# Pseudomonas putida Methylglutaconyl-CoA hydratase (liuC)

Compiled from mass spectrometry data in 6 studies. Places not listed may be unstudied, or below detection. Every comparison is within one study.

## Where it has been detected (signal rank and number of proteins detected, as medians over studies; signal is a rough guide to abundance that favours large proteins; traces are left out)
cultured cells [no. 930 of 2400 (6 studies, 280 to 1400)]

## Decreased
Pseudomonas putida KT2440 cells; 0.5 uM PQQ vs DMSO, start-phase culture: 3.1× (n=4)
Pseudomonas putida KT2440 cells; 50 uM PQQ vs DMSO, start-phase culture: 4.6× (n=4)